## Caenorhabditis elegans C44E12.1, Peptidase M20 dimerisation domain-containing protein [Q18621]

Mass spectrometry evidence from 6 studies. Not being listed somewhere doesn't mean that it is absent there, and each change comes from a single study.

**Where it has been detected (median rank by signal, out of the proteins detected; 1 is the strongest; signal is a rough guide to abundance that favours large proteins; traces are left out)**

dauer larva: rank 1400 of 3100 (1 study)
young adult: rank 2600 of 4900 (1 study)
whole organism: rank 2800 of 5300 (1 study)
whole animal: rank 4100 of 6000 (1 study)

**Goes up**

whole adult C. elegans worms | day 5 vs day 1 of adulthood, wild type | 1.6× (n=4)
whole adult Caenorhabditis elegans worms fed E. coli HT115 | tif-1A RNAi vs control RNAi at adult day 12 | 1.6× (n=5)

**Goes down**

whole adult Caenorhabditis elegans worms fed E. coli HT115 | adult day 12 vs adult day 2, both control RNAi | 2.6× (n=5)